== Rattus norvegicus E3 ubiquitin-protein ligase SH3RF1 (Sh3rf1) [Q71F54] ==

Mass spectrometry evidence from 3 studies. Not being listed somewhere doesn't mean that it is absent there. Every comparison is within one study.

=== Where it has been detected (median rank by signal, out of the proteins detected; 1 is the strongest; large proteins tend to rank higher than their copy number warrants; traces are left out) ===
frontal cortex [no. 3400 of 6700 (1 study)]
PC12 cells [no. 2700 of 3900 (1 study)]
INS-1E cells [no. 6500 of 10000 (1 study)]

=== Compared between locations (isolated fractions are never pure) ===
cytoplasm vs total lysate, in Rattus norvegicus INS-1E cells: 1.6x higher (n=3)